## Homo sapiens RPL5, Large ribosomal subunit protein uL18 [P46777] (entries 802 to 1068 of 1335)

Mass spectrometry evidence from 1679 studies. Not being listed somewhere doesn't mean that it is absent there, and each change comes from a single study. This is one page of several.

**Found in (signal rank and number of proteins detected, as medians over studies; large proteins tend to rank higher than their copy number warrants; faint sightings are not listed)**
skeletal muscle fibers	rank 690 of 2300 (6 studies, 460 to 1700)
intracellular in epithelial cells (Pseudomonas aeruginosa with Homo sapiens)	rank 940 of 4200 (1 study)
coronary artery	rank 430 of 880 (1 study)
tear fluid and conjunctival cells	rank 480 of 1100 (1 study)
tear fluid	rank 800 of 3000 (5 studies, 540 to 1400)
duodenum	rank 530 of 1300 (2 studies, 310 to 760)
midbrain organoids	rank 970 of 4400 (2 studies, 520 to 1400)
hippocampus	rank 940 of 4100 (4 studies, 580 to 1700)
sensorimotor cortex	rank 840 of 3200 (1 study)
skull	rank 960 of 4200 (2 studies, 660 to 1300)
Purkinje cells	rank 870 of 3400 (1 study)
seminal vesicle	rank 640 of 1800 (1 study)
ileal surface epithelium	rank 490 of 1100 (1 study)
Hs68 cells	rank 520 of 1200 (1 study)
myocardium	rank 810 of 2800 (1 study)
iris	rank 800 of 2800 (1 study)
heart left ventricle	rank 850 of 3100 (5 studies, 510 to 1300)
middle temporal gyrus	rank 870 of 3200 (1 study)
BJ fibroblasts	rank 770 of 2500 (1 study)
high-grade glioma	rank 910 of 3500 (2 studies, 630 to 1200)
heart	rank 820 of 2800 (5 studies, 690 to 1200)
dental pulp	rank 460 of 870 (1 study)
alveoli	rank 580 of 1400 (1 study)
olfactory bulb	rank 900 of 3300 (1 study)
cortex-derived Silk-Ovarioids	rank 380 of 580 (1 study)
lung alveoli	rank 650 of 1700 (1 study)
sural nerve	rank 480 of 920 (1 study)
glomerulus	rank 680 of 1900 (3 studies, 610 to 850)
tubulointerstitium	rank 570 of 1300 (1 study)
temporal artery	rank 1000 of 4200 (1 study)
glioblastoma tumor	rank 900 of 3100 (1 study)
thyroid	rank 710 of 1900 (3 studies, 410 to 920)
sputum	rank 720 of 1900 (2 studies, 640 to 800)
transplanted colon organoids	rank 1100 of 4700 (1 study)
medulla oblongata	rank 890 of 2900 (1 study)
germinal vesicle oocytes	rank 1300 of 6000 (1 study)
adrenal medulla	rank 840 of 2400 (1 study)
mammary gland	rank 530 of 950 (1 study)
dermis	rank 860 of 2500 (2 studies, 440 to 1300)
blood neutrophils	rank 1100 of 3800 (9 studies, middle half 580 to 1200)
occipital cortex	rank 1100 of 3800 (1 study)
placenta	rank 700 of 1600 (3 studies, 200 to 740)
cerebellum	rank 1100 of 3700 (5 studies, 570 to 1800)
leukocytes	rank 520 of 880 (1 study)
blood	rank 1000 of 3400 (1 study)
bronchoalveolar lavage fluid	rank 770 of 1800 (3 studies, 630 to 1100)
appendix	rank 820 of 2000 (1 study)
carotid atherosclerotic plaque	rank 1000 of 3000 (2 studies, 660 to 1400)
gastric tumor tissue	rank 710 of 1500 (1 study)
oral squamous cell carcinoma tissue	rank 760 of 1700 (1 study)
left ventricle myocardium	rank 990 of 2800 (1 study)
parietal cortex	rank 1100 of 3700 (1 study)
HCA2 fibroblasts	rank 840 of 2000 (1 study)
gastric tumor tissue immune cells	rank 780 of 1600 (1 study)
2-cell embryo	rank 1500 of 6100 (1 study)
HFF cells infected with parasites (Toxoplasma gondii with Homo sapiens)	rank 1200 of 4000 (1 study)
white matter	rank 1200 of 3600 (3 studies, 780 to 1400)
thrombus	rank 940 of 2300 (1 study)
chronic lymphocytic leukemia cells	rank 1200 of 3800 (3 studies, 370 to 1600)
intervertebral disc	rank 740 of 1400 (1 study)
prostate	rank 1000 of 2500 (3 studies, 800 to 1300)
ABC-1 cells	rank 1200 of 3300 (1 study)
follicular fluid	rank 630 of 980 (1 study)
kidney tubules	rank 1400 of 5000 (1 study)
brainstem	rank 1300 of 4000 (1 study)
HBLAK cells	rank 1000 of 2400 (1 study)
PANC-1 and stellate cell co-culture	rank 980 of 2200 (1 study)
carotid artery	rank 990 of 2200 (1 study)
ocular surface	rank 860 of 1600 (1 study)
neutrophils	rank 1200 of 2900 (5 studies, 690 to 1600)
skeletal muscle	rank 1000 of 2100 (15 studies, middle half 840 to 1100)
premotor cortex	rank 1300 of 3700 (1 study)
gastric tumor stroma	rank 900 of 1500 (1 study)
temporal cortex	rank 1600 of 4800 (2 studies, 1500 to 1800)
cerebellar cortex	rank 940 of 1500 (1 study)
occipital artery	rank 1600 of 4200 (1 study)
aortic valve	rank 1600 of 3800 (1 study)
hepatocyte-like cells	rank 1500 of 3300 (1 study)
gingival crevicular fluid (Homo sapiens with microbial community)	rank 1300 of 2500 (1 study)
dental plaque (microbial community with Homo sapiens)	rank 1300 of 2500 (1 study)
bile	rank 1200 of 2000 (2 studies, 1100 to 1300)
motor cortex	rank 1500 of 3000 (1 study)
mammary epithelial and breast cancer cell lines	rank 1800 of 4300 (1 study)
type 2 skeletal muscle fibers	rank 1200 of 1900 (1 study)
temporal lobe	rank 1800 of 3800 (1 study)
trigeminal ganglion	rank 1400 of 2300 (1 study)
left atrial appendage	rank 1500 of 2200 (1 study)
substantia nigra	rank 2500 of 5000 (2 studies, 1900 to 3100)
T2 cells	rank 3200 of 4700 (1 study)

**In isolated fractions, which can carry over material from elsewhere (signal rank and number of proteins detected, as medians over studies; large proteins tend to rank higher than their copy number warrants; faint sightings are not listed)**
mammary epithelial cells, ribosomes	rank 7 of 880 (1 study)
fibroblasts, ribosomes	rank 5 of 400 (1 study)
HEK293T cells, microsomes	rank 33 of 6400 (1 study)
HEK293 cells, polysome fractions 9-10	rank 24 of 2900 (1 study)
HEK293 cells, polysome fractions 11-20	rank 22 of 2300 (1 study)
Huh7 cells, polysomes (Homo sapiens with Zika virus)	rank 19 of 960 (1 study)
SW1353 cells, ribosomes	rank 12 of 360 (1 study)
HEK293F cells, sucrose cushion pellet	rank 29 of 2000 (1 study)
Huh7 cells, polysomes (Homo sapiens with Poliovirus)	rank 21 of 990 (1 study)
rhabdomyosarcoma cells, membranes	rank 46 of 4500 (1 study)
NGP cells, plasma membrane	rank 54 of 5500 (1 study)
melanoma cells, 80S monosomes	rank 13 of 250 (1 study)
Huh7 cells, cytoplasm	rank 63 of 5700 (1 study)
Huh7 cells, polysomes (Homo sapiens with Dengue virus)	rank 25 of 880 (1 study)
fibroblasts, organelles	rank 70 of 6700 (1 study)
Huh7 cells, polysomes	rank 27 of 990 (1 study)
fibroblasts, organelles (Homo sapiens with Murine respirovirus)	rank 72 of 6700 (1 study)
virions (Zaire ebolavirus with Homo sapiens)	rank 52 of 3300 (1 study)
U2OS cells, microtubule-enriched residue	rank 52 of 2800 (1 study)
Expi293F cells, ribosomes	rank 21 of 410 (1 study)
PNT2 cells, membranes	rank 62 of 3000 (1 study)
IMR-90 cells, insoluble fraction	rank 110 of 7300 (1 study)
K562 cells, extracellular vesicles	rank 52 of 1700 (2 studies, 49 to 56)
HEK293F cells, cytoplasm	rank 99 of 5700 (1 study)
HEK293 cells, extracellular vesicles	rank 43 of 770 (1 study)
SK-BR-3 cells, membranes	rank 79 of 2500 (1 study)
HEK293T cells, extracellular vesicles	rank 78 of 2300 (4 studies, 28 to 110)
HEK293F cells, cytosol	rank 88 of 2900 (1 study)
melanoma cells, 60S ribosomal subunits	rank 23 of 200 (1 study)
BLaER1 cells, chromatin	rank 110 of 4800 (1 study)
HEK293F cells, microsomes	rank 100 of 3500 (1 study)
KU812 cells, RNA-binding proteome	rank 64 of 1400 (1 study)
16HBE14o- cells, extracellular vesicles	rank 52 of 830 (1 study)
BEAS-2B cells, cytoplasm	rank 120 of 3800 (1 study)
engineered vascular tissue, ECM-enriched extract (guanidine)	rank 170 of 7800 (1 study)
appendix, lysosome-enriched fraction	rank 88 of 2100 (1 study)
kidney organoids, cellular fraction	rank 120 of 4100 (1 study)
MEG-01 cells, secretome	rank 93 of 2300 (1 study)
K562 cells, NP-40-soluble fraction	rank 140 of 5400 (1 study)
MDA-MB-231 cells, nucleus	rank 140 of 4600 (1 study)
HT-1197 cells, amyloid fraction	rank 77 of 1500 (1 study)
NLF cells, plasma membrane	rank 130 of 4300 (1 study)
HEK293 cells, Sarkosyl-soluble fraction	rank 120 of 3300 (1 study)
SK-OV-3 cells, extracellular vesicles	rank 71 of 1200 (1 study)
SH-SY5Y cells, plasma membrane	rank 140 of 4600 (1 study)
HCT116 cells, nucleoli	rank 66 of 970 (1 study)
A549 cells, nucleus	rank 84 of 1500 (1 study)
OE21 cells, culture medium	rank 75 of 1200 (1 study)
C-33 A cells, cytoplasm	rank 100 of 2300 (1 study)
IMR-5 cells, plasma membrane	rank 150 of 4500 (1 study)
Huh7 cells, nucleus	rank 160 of 4200 (1 study)
RT4 cells, amyloid fraction	rank 89 of 1300 (1 study)
IGR37 cells, insoluble secretome fraction	rank 51 of 420 (1 study)
MOLM-14 cells, extracellular vesicles	rank 130 of 2800 (1 study)
H1299 cells, nuclear inclusions	rank 140 of 3300 (1 study)
endothelial cells, extracellular vesicles	rank 84 of 1100 (1 study)
MDA-MB-231 cells, cytosol	rank 170 of 4200 (1 study)
KG-1a cells, SMA-resistant membranes	rank 140 of 2700 (1 study)
HEK293 cells, exported nanoparticle-condensate complexes	rank 140 of 2500 (1 study)
HAP1 cells, nucleus	rank 140 of 2400 (1 study)
fibroblasts, nucleus (Homo sapiens with Murine respirovirus)	rank 230 of 6600 (1 study)
myoblasts, membranes	rank 160 of 3000 (1 study)
pancreatic cancer cell lines, cell surface	rank 170 of 3600 (1 study)
fibroblasts, nucleus	rank 240 of 6600 (1 study)
SiHa cells, cytoplasm	rank 140 of 2200 (1 study)
melanoma cells, 40S ribosomal subunits	rank 64 of 460 (1 study)
HEK293F cells, nucleus	rank 220 of 5100 (1 study)
liver, microsomes	rank 190 of 3800 (1 study)
LoVo cells, extracellular vesicles	rank 140 of 2000 (1 study)
BEAS-2B cells, nucleus	rank 190 of 3600 (1 study)
foreskin fibroblasts, cytoplasm	rank 240 of 5900 (1 study)
HCT116 cells, nucleus	rank 180 of 3100 (4 studies, 160 to 240)
kidney organoids, extracellular matrix	rank 190 of 3500 (1 study)
LAPC-4 cells, extracellular vesicles	rank 240 of 5600 (1 study)
HaCaT cells, culture medium	rank 120 of 1300 (1 study)
tumoroids, culture medium	rank 89 of 760 (1 study)
pancreatic ductal adenocarcinoma cells, secretome	rank 180 of 3100 (1 study)
lung cancer cell lines, culture medium	rank 210 of 4100 (1 study)
engineered vascular tissue, soluble extract	rank 300 of 8100 (1 study)
U937 cells, culture medium	rank 160 of 2100 (1 study)
HCT116 cells, cytoplasm	rank 190 of 3000 (2 studies, 160 to 210)
AC16 cells, extracellular vesicles	rank 150 of 2000 (1 study)
colorectal cancer cell lines, culture medium	rank 220 of 4100 (1 study)
COLO 205 cells, extracellular vesicles	rank 160 of 2100 (1 study)
pancreatic cancer cells, culture medium	rank 130 of 1300 (1 study)
iPSC-derived astrocytes, extracellular vesicles (Homo sapiens with JC polyomavirus)	rank 210 of 3600 (1 study)
HEK293 cells, nucleoplasm	rank 210 of 3700 (2 studies, 110 to 320)
pancreatic stellate cells, culture medium	rank 160 of 2100 (1 study)
MRC-5 cells, membranes	rank 190 of 2800 (1 study)
MDA-MB-231 cells, extracellular vesicles	rank 160 of 1900 (3 studies, 64 to 230)
pancreatic cancer stem cells, culture medium	rank 130 of 1400 (1 study)
BV-173 cells, cell surface	rank 180 of 2500 (1 study)
podocytes, integrin adhesion complexes	rank 61 of 280 (1 study)
HCT116 cells, extracellular vesicles	rank 160 of 1800 (1 study)
HEK293 cells, cytosol	rank 170 of 2200 (2 studies, 150 to 190)
16HBE14o- cells, microvesicles	rank 230 of 3800 (1 study)
prostate cancer cells, culture medium	rank 220 of 3600 (2 studies, 190 to 260)
pancreatic cancer cell lines, culture medium	rank 240 of 4100 (1 study)
RS4;11 cells, cell surface	rank 200 of 2600 (1 study)
MCF-7 cells, extracellular vesicles	rank 170 of 2000 (4 studies, 69 to 300)
U2OS cells, chromatin	rank 230 of 3600 (2 studies, 190 to 270)
myeloma plasma cells, cell surface	rank 180 of 2000 (1 study)
HEK293T cells, gel filtration complex fractions	rank 150 of 1500 (1 study)
K562 cells, mitochondria insoluble fraction	rank 200 of 2700 (1 study)
NBL-S cells, plasma membrane	rank 280 of 4800 (1 study)
HCT116 cells, membranes	rank 220 of 3100 (2 studies, 200 to 240)
K562 cells, mitochondria soluble fraction	rank 190 of 2200 (1 study)
retina, extracellular vesicles	rank 150 of 1300 (1 study)
SW480 cells, extracellular vesicles	rank 180 of 2000 (1 study)
L363 cells, cell surface	rank 220 of 3000 (1 study)
breast cancer bone metastatic cells, Dact1 condensates	rank 140 of 1100 (1 study)
coronary artery endothelial cells, nucleus	rank 140 of 1200 (1 study)
neuroblastoma xenograft, plasma membrane	rank 280 of 4300 (1 study)
cancer-associated fibroblasts, culture medium	rank 270 of 4100 (1 study)
cerebral cortex, microvessels	rank 330 of 6100 (1 study)
Expi293F cells, extracellular vesicles	rank 230 of 2900 (1 study)
K562 cells, lysosomes	rank 270 of 3700 (1 study)
RPE1 cells, DNA-protein cross-links	rank 210 of 2200 (1 study)
HEK293 cells, chromatin	rank 300 of 4500 (1 study)
HAP1 cells, mitochondria	rank 230 of 2700 (1 study)
AGS cells, extracellular vesicles	rank 170 of 1400 (1 study)
UM-UC-3 cells, extracellular matrix	rank 110 of 650 (1 study)
EBV B lymphoblastoid cells, cell surface	rank 240 of 2700 (1 study)
iPSC-derived astrocytes, extracellular vesicles	rank 270 of 3600 (1 study)
KM12L4a cells, culture medium	rank 240 of 2700 (1 study)
RPMI 8226 cells, cell surface	rank 250 of 2900 (2 studies, 200 to 300)
Caco-2 cells, membranes	rank 240 of 2600 (1 study)
PC-3 cells, membranes	rank 320 of 4600 (1 study)
SW1573 cells, culture medium	rank 150 of 970 (1 study)
SK-N-AS cells, plasma membrane	rank 320 of 4400 (1 study)
SupT1 cells, virions (Homo sapiens with Human immunodeficiency virus 1)	rank 93 of 370 (1 study)
AMO-1 cells, cell surface	rank 250 of 2600 (3 studies, 240 to 260)
umbilical vein endothelial cells, mitochondria	rank 260 of 2900 (1 study)
16HBE14o- cells, microvesicles (Homo sapiens with Mycobacteroides abscessus)	rank 330 of 4500 (1 study)
MIA PaCa-2 cells, membranes	rank 230 of 2300 (1 study)
neuroblastoma tumoroids, culture medium	rank 170 of 1200 (1 study)
HIPEC cells, extracellular vesicles (Homo sapiens with Human betaherpesvirus 5)	rank 240 of 2300 (1 study)
THP-1 macrophages, culture medium	rank 170 of 1200 (3 studies, 46 to 230)
apoptotic bodies, extracellular vesicles	rank 240 of 2200 (1 study)
trophectoderm stem cells, nanovesicles	rank 230 of 2100 (1 study)
pancreatic cancer cell lines, nucleus	rank 270 of 2800 (1 study)
OMM2.5 cells, extracellular vesicles	rank 200 of 1600 (1 study)
HEK293T cells, FUS droplets	rank 250 of 2400 (1 study)
Kelly cells, plasma membrane	rank 300 of 3400 (1 study)
Jurkat cells, extracellular vesicles	rank 290 of 3100 (2 studies, 78 to 500)
myotubes, culture medium	rank 260 of 2500 (1 study)
T-47D cells, extracellular vesicles	rank 140 of 690 (1 study)
T24 cells, extracellular matrix	rank 160 of 880 (1 study)
KBM-7 cells, chromatin	rank 300 of 3200 (1 study)
THP-1 cells, culture medium	rank 230 of 2000 (1 study)
AGS cells, extracellular vesicles (Homo sapiens with Helicobacter pylori)	rank 210 of 1600 (1 study)
MIA PaCa-2 cells, culture medium	rank 270 of 2500 (1 study)
PC-3 cells, extracellular vesicles	rank 320 of 3600 (1 study)
MM.1S cells, cell surface	rank 290 of 2900 (1 study)
liver, low-speed pellet	rank 320 of 3600 (1 study)
fetal cortex cerebroids, cellular CHAPS-soluble fraction	rank 280 of 2700 (1 study)
liver, mitochondria	rank 120 of 480 (1 study)
KE-37 cells, centrosomes	rank 300 of 3000 (1 study)
brain microvascular endothelial cells, culture medium	rank 220 of 1700 (1 study)
C91/PL cells, virions (Homo sapiens with Human T-lymphotropic virus 1)	rank 250 of 2100 (1 study)
iPSC-derived cardiac fibroblast matrix, decellularized extracellular matrix	rank 420 of 5700 (1 study)
NCI-H358 tumoroids, extracellular matrix extract	rank 280 of 2500 (1 study)
HIPEC cells, extracellular vesicles	rank 270 of 2200 (1 study)
HEK293 cells, soluble fraction	rank 370 of 4300 (1 study)
breast fibroblasts, extracellular vesicles	rank 190 of 1100 (1 study)
BEL-1 cells, cell surface	rank 280 of 2300 (1 study)
HBEC34-KT cells, culture medium	rank 410 of 5000 (1 study)
endometrial tumor, extracellular vesicles	rank 170 of 900 (1 study)
cancer-associated myofibroblasts, culture medium	rank 190 of 1000 (1 study)
HT-29 cells, extracellular vesicles	rank 280 of 2300 (1 study)
glioblastoma cells, culture medium	rank 290 of 2400 (1 study)
KOPN-8 cells, cell surface	rank 280 of 2100 (1 study)
MDS-L cells, nucleus	rank 300 of 2400 (1 study)
HepaRG cells, culture medium	rank 150 of 640 (1 study)
Jurkat cells, nucleus	rank 260 of 1900 (1 study)
substantia nigra, neuromelanin granules	rank 260 of 1800 (1 study)
HCC4018 cells, culture medium	rank 240 of 1500 (1 study)
dental pulp stem cells, culture medium	rank 300 of 2300 (1 study)